Xenopus laevis WD repeat domain 54 L homeolog (wdr54.L) [Q0IHE3]

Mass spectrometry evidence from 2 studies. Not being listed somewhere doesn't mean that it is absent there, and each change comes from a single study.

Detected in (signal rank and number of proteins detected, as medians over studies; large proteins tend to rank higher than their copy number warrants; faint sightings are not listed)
  oocytes; no. 2000 of 5100 (1 study)

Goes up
  dexamethasone (48 h) vs not induced [Xenopus laevis A6-MCI kidney epithelial cells (inducible Multicilin)]: 2.2-fold (n=3)
  dexamethasone (72 h) vs not induced [Xenopus laevis A6-MCI kidney epithelial cells (inducible Multicilin)]: 3-fold (n=3)